## XP_015127972.2 alpha-soluble NSF attachment protein in Gallus gallus

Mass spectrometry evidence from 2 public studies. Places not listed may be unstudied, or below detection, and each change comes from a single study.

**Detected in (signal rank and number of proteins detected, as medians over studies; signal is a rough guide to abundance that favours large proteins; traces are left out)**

- DF-1 cells	#640 of 2800 (1 study)
- DF-1 cells (Gallus gallus with Infectious bursal disease virus)	#710 of 2900 (1 study)
- egg tooth	#850 of 1400 (1 study)